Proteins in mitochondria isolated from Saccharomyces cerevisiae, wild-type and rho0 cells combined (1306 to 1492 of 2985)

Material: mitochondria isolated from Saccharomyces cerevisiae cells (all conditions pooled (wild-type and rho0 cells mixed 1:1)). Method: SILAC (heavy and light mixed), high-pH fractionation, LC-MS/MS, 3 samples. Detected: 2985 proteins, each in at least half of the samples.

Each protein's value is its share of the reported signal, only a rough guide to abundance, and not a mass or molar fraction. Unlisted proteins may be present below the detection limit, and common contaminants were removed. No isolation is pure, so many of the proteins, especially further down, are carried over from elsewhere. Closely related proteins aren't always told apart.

Symbol	Protein name	Share (ppm)	Seen in
DNF1	Phospholipid-transporting ATPase DNF1	65	3/3
FRS2	Phenylalanine--tRNA ligase alpha subunit	64	3/3
EMP70	Transmembrane 9 superfamily member 1	64	3/3
MRX12	MIOREX complex component 12	64	3/3
MMT2	Mitochondrial metal transporter 2	64	3/3
RFC5	Replication factor C subunit 5	64	3/3
LDB7	Chromatin structure-remodeling complex protein RSC14	64	3/3
MNS1	Endoplasmic reticulum mannosyl-oligosaccharide 1,2-alpha-mannosidase	63	3/3
SVL3	Styryl dye vacuolar localization protein 3	63	3/3
DAP2	Dipeptidyl aminopeptidase B	63	3/3
PRS5	Ribose-phosphate pyrophosphokinase 5	63	3/3
AIM19	Altered inheritance of mitochondria protein 19, mitochondrial	63	3/3
RFC4	Replication factor C subunit 4	63	3/3
ARC18	Actin-related protein 2/3 complex subunit 3	63	3/3
RPO26	DNA-directed RNA polymerases I, II, and III subunit RPABC2	63	3/3
MRPL33	Large ribosomal subunit protein uL30m	63	3/3
RSC6	Chromatin structure-remodeling complex protein RSC6	63	3/3
PUB1	Nuclear and cytoplasmic polyadenylated RNA-binding protein PUB1	63	3/3
YLR225C	Uncharacterized SVF1-like protein YLR225C	62	3/3
RFC2	Replication factor C subunit 2	62	3/3
RRP8	25S rRNA (adenine(645)-N(1))-methyltransferase	62	3/3
OSH2	Oxysterol-binding protein homolog 2	62	3/3
SMC2	Structural maintenance of chromosomes protein 2	62	3/3
EMC10	Endoplasmic reticulum membrane protein complex subunit 10	62	3/3
ERG24	Delta(14)-sterol reductase ERG24	62	3/3
RAS1	Ras-like protein 1	62	3/3
ARO4	Phospho-2-dehydro-3-deoxyheptonate aldolase, tyrosine-inhibited	61	3/3
TUB1	Tubulin alpha-1 chain	61	3/3
ESF1	Pre-rRNA-processing protein ESF1	61	3/3
ENP1	Essential nuclear protein 1	61	3/3
VTC5	Vacuole transporter chaperone complex subunit 5	61	3/3
SRO9	RNA-binding protein SRO9	61	3/3
SIP3	Membrane-anchored lipid-binding protein SIP3	61	3/3
RFC1	Replication factor C subunit 1	61	3/3
NOP15	Ribosome biogenesis protein 15	60	3/3
SMF3	Iron transporter SMF3	60	3/3
SOP4	Protein SOP4	60	3/3
SEC1	Protein transport protein SEC1	60	3/3
PTC4	Protein phosphatase 2C homolog 4	60	3/3
TIF35	Eukaryotic translation initiation factor 3 subunit G	60	3/3
MDH2	Malate dehydrogenase, cytoplasmic	60	3/3
ARF3	ADP-ribosylation factor 3	60	3/3
OPI1	Transcriptional repressor OPI1	60	3/3
ROK1	ATP-dependent RNA helicase ROK1	59	3/3
MBA1	Inner membrane mitoribosome receptor MBA1, mitochondrial	59	3/3
ERV46	ER-derived vesicles protein ERV46	59	3/3
IMD3/IMD2	Inosine-5'-monophosphate dehydrogenase 3	59	3/3
VMA10	V-type proton ATPase subunit G	59	3/3
SPT15	TATA-box-binding protein	59	3/3
MSC3	Meiotic sister-chromatid recombination protein 3	59	3/3
ALA1	Alanine--tRNA ligase, mitochondrial	59	3/3
DBP2	ATP-dependent RNA helicase DBP2	59	3/3
LSB3	LAS seventeen-binding protein 3	59	3/3
GEP3	Genetic interactor of prohibitins 3, mitochondrial	58	3/3
MRC1	Mediator of replication checkpoint protein 1	58	3/3
PAL1	Protein PAL1	58	3/3
RDI1	Rho GDP-dissociation inhibitor	58	3/3
LCL2	Long chronological lifespan protein 2	58	3/3
STR3	Cystathionine beta-lyase	58	3/3
BUD21	U3 small nucleolar RNA-associated protein 16	58	3/3
NOC4	Nucleolar complex protein 4	58	3/3
GAB1	GPI transamidase component GAB1	57	3/3
UBP3	Ubiquitin carboxyl-terminal hydrolase 3	57	3/3
ANR2	Uncharacterized protein ANR2	57	3/3
PYC2/PYC1	Pyruvate carboxylase 2	57	3/3
VMA13	V-type proton ATPase subunit H	57	3/3
COQ3	Ubiquinone biosynthesis O-methyltransferase, mitochondrial	57	3/3
ERV2	FAD-linked sulfhydryl oxidase ERV2	57	3/3
GPH1	Glycogen phosphorylase	57	3/3
AHA1	Hsp90 co-chaperone AHA1	57	3/3
TPO4	Polyamine transporter 4	57	3/3
DBP5	ATP-dependent RNA helicase DBP5	57	3/3
RPL4B	Large ribosomal subunit protein uL4B	57	3/3
RBD2	Rhomboid-type serine protease 2	56	3/3
SEC31	Protein transport protein SEC31	56	3/3
DIE2	Dol-P-Glc:Glc(2)Man(9)GlcNAc(2)-PP-Dol alpha-1,2-glucosyltransferase	56	3/3
CDC28	Cyclin-dependent kinase 1	56	3/3
MRP20	Large ribosomal subunit protein uL23m	56	3/3
GLY1	Low specificity L-threonine aldolase	56	3/3
FLC2	Flavin carrier protein 2	56	3/3
NMD3	60S ribosomal export protein NMD3	56	3/3
TIF34	Eukaryotic translation initiation factor 3 subunit I	56	3/3
MRF1	Peptide chain release factor 1, mitochondrial	56	3/3
YPR011C	Uncharacterized mitochondrial carrier YPR011C	56	3/3
YNL247W	Cysteine--tRNA ligase	56	3/3
DCW1	Mannan endo-1,6-alpha-mannosidase DCW1	55	3/3
PXR1	Protein PXR1	55	3/3
GLN1	Glutamine synthetase	55	3/3
KTR6	Mannosyltransferase KTR6	55	3/3
BUD22	Bud site selection protein 22	55	3/3
PNO1	Pre-rRNA-processing protein PNO1	55	3/3
CPR6	Peptidyl-prolyl cis-trans isomerase CPR6	54	3/3
TIM17	Mitochondrial import inner membrane translocase subunit TIM17	54	3/3
MCM1	Pheromone receptor transcription factor	54	3/3
MMT1	Mitochondrial metal transporter 1	54	3/3
CAB3	Coenzyme A biosynthesis protein 3	54	3/3
ARP7	Actin-related protein 7	54	3/3
RPO41	DNA-directed RNA polymerase, mitochondrial	54	3/3
SNF2	Transcription regulatory protein SNF2	54	3/3
CCT5	T-complex protein 1 subunit epsilon	54	3/3
PMT7	Probable dolichyl-phosphate-mannose--protein mannosyltransferase 7	54	3/3
YSP2	Membrane-anchored lipid-binding protein YSP2	54	3/3
PRI2	DNA primase large subunit	54	3/3
RPL21A	Large ribosomal subunit protein eL21A	54	3/3
ALG6	Dolichyl pyrophosphate Man9GlcNAc2 alpha-1,3-glucosyltransferase	54	3/3
MET7	Folylpolyglutamate synthase	54	2/3
ARG2	Amino-acid acetyltransferase, mitochondrial	54	3/3
OST5	Dolichyl-diphosphooligosaccharide--protein glycosyltransferase subunit OST5	54	3/3
APQ12	Nuclear membrane organization protein APQ12	54	3/3
EXG2	Glucan 1,3-beta-glucosidase 2	54	3/3
ISW2	ISWI chromatin-remodeling complex ATPase ISW2	53	3/3
MRPL32	Large ribosomal subunit protein bL32m	53	2/3
VAR1	Small ribosomal subunit protein uS3m	53	3/3
RER2	Dehydrodolichyl diphosphate synthase complex subunit RER2	53	3/3
OYE2	NADPH dehydrogenase 2	53	3/3
VMA7	V-type proton ATPase subunit F	53	3/3
RPL7B	Large ribosomal subunit protein uL30B	53	3/3
YNL320W	Uncharacterized membrane protein YNL320W	53	3/3
DEF1	RNA polymerase II degradation factor 1	52	3/3
SCO1	Protein SCO1, mitochondrial	52	3/3
TVP18	Golgi apparatus membrane protein TVP18	52	3/3
SED5	Integral membrane protein SED5	52	3/3
YPK1	Serine/threonine-protein kinase YPK1	52	3/3
SUR2	Sphingolipid C4-hydroxylase SUR2	52	3/3
USE1	Protein transport protein USE1	52	3/3
CCT6	T-complex protein 1 subunit zeta	52	3/3
INP54	Phosphatidylinositol 4,5-bisphosphate 5-phosphatase INP54	52	3/3
CST6	ATF/CREB activator 2	52	3/3
NAB6	RNA-binding protein NAB6	52	3/3
RPC10	DNA-directed RNA polymerases I, II, and III subunit RPABC4	52	3/3
NUP53	Nucleoporin NUP53	52	3/3
PBP2	PAB1-binding protein 2	52	3/3
APE1	Vacuolar aminopeptidase 1	52	3/3
CDC53	Cell division control protein 53	52	3/3
OCT1	Mitochondrial intermediate peptidase	51	3/3
YPR010C-A	UPF0495 protein YPR010C-A	51	3/3
MTC1	Maintenance of telomere capping protein 1	51	3/3
RSM28	Small ribosomal subunit protein mS46	51	3/3
YMR124W	Uncharacterized protein YMR124W	51	3/3
SUB2	ATP-dependent RNA helicase SUB2	51	3/3
RSA3	Ribosome assembly protein 3	51	2/3
RRP7	Ribosomal RNA-processing protein 7	50	3/3
CAP1	F-actin-capping protein subunit alpha	50	3/3
SEN1	Helicase SEN1	50	3/3
PET117	Protein PET117, mitochondrial	50	3/3
CTR9	RNA polymerase-associated protein CTR9	50	3/3
ALG8	Dolichyl pyrophosphate Glc1Man9GlcNAc2 alpha-1,3-glucosyltransferase	50	3/3
MAK11	Protein MAK11	50	3/3
CCW14	Covalently-linked cell wall protein 14	50	3/3
SBA1	Co-chaperone protein SBA1	50	3/3
SLS1	Sigma-like sequence protein 1, mitochondrial	49	3/3
COG7	Conserved oligomeric Golgi complex subunit 7	49	3/3
COF1	Cofilin	49	3/3
NOT5	General negative regulator of transcription subunit 5	49	3/3
TPO1	Polyamine transporter 1	49	3/3
MSF1	Phenylalanine--tRNA ligase, mitochondrial	49	3/3
CPT1	Cholinephosphotransferase 1	49	3/3
TAF10	SAGA complex/transcription factor TFIID complex subunit TAF10	49	3/3
RDH54	DNA repair and recombination protein RDH54	49	3/3
PTM1	Membrane protein PTM1	49	3/3
SEC3	Exocyst complex component SEC3	48	3/3
ERV41	ER-derived vesicles protein ERV41	48	3/3
SDH8	Succinate dehydrogenase assembly factor 4, mitochondrial	48	3/3
OSH3	Oxysterol-binding protein homolog 3	48	3/3
POL30	Proliferating cell nuclear antigen	48	3/3
NPR1	Nitrogen permease reactivator protein	48	3/3
RSM19	Small ribosomal subunit protein uS19m	48	3/3
HSP30	30 kDa heat shock protein	48	3/3
SMI1	Cell wall assembly regulator SMI1	48	3/3
PHS1	Very-long-chain (3R)-3-hydroxyacyl-CoA dehydratase PHS1	48	3/3
FCF2	rRNA-processing protein FCF2	48	3/3
CHS5	Chitin biosynthesis protein CHS5	48	3/3
POL12	DNA polymerase alpha subunit B	48	3/3
NUD1	Protein NUD1	48	3/3
BNA3	Probable kynurenine--oxoglutarate transaminase BNA3	48	3/3
SEC9	Protein transport protein SEC9	47	3/3
NSA1	Ribosome biogenesis protein NSA1	47	3/3
YDR341C	Arginine--tRNA ligase, cytoplasmic	47	3/3
GAL11	Mediator of RNA polymerase II transcription subunit 15	47	3/3
RFT1	Man(5)GlcNAc(2)-PP-dolichol translocation protein RFT1	47	3/3
AAC3	ADP,ATP carrier protein 3	47	3/3
MOT1	TATA-binding protein-associated factor MOT1	47	3/3
MCM7	DNA replication licensing factor MCM7	47	3/3
RSA4	Ribosome assembly protein 4	47	3/3
SNF7	Vacuolar-sorting protein SNF7	47	3/3
PBP4	Protein PBP4	47	3/3
RKR1	E3 ubiquitin-protein ligase listerin	46	3/3